# Rattus norvegicus Cnnm2 (Metal transporter CNNM2) [Q5U2P1]

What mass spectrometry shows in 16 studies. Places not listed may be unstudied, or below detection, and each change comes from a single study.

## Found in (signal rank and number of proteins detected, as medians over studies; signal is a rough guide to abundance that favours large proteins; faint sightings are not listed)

  cultured neuronal cells | no. 1900 of 6300 (1 study)
  lateral septum | no. 1700 of 3800 (1 study)
  kidney | no. 2900 of 7600 (2 studies, 2500 to 3300)
  hippocampus | no. 3400 of 8500 (2 studies, 3300 to 3400)
  neurointermediate lobe of pituitary | no. 3300 of 7400 (2 studies, 3300 to 3400)
  spinal cord | no. 3300 of 6200 (3 studies, 2600 to 4000)
  cerebellum molecular layer | no. 3000 of 5100 (1 study)
  cerebellar white matter | no. 3000 of 4900 (1 study)
  frontal cortex | no. 3800 of 6700 (1 study)
  kidney tubules | no. 3600 of 5900 (1 study)
  glomerulus | no. 4000 of 6200 (1 study)
  INS-1E cells | no. 5300 of 10000 (1 study)

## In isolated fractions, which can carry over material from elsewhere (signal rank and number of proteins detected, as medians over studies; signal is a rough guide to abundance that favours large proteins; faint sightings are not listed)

  INS-1E cells, nucleus | no. 1900 of 9300 (1 study)

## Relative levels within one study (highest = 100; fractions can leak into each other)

  fractions of INS-1E cells: nucleus 100, membranes 20, whole 16

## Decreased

  membrane-enriched fraction of rat L6 myoblast cell line differentiated into myotubes; 7-day myotubes vs undifferentiated myoblasts: 1.4-fold (n=3)

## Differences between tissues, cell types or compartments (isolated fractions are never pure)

  Rattus norvegicus INS-1E cells; nucleus vs total lysate: 6-fold higher (n=3)